== Myosin-binding protein H-like (Mybphl), Rattus norvegicus ==

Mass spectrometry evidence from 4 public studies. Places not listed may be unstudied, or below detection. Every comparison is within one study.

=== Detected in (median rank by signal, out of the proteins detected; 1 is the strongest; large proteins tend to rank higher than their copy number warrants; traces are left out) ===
right atrium; #110 of 5700 (1 study)
left atrium; #120 of 5600 (1 study)
heart; #1200 of 5400 (2 studies, 590 to 1800)
primitive heart tube; #4300 of 7100 (1 study)

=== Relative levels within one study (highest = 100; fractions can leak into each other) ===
right atrium 100, left atrium 94, right ventricle 1, left ventricle 1

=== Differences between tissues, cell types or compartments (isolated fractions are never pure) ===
left atrium vs left ventricle [heart tissue of rats]: 3400× higher (n=3)
right atrium vs right ventricle [heart tissue of rats]: 240× higher (n=3)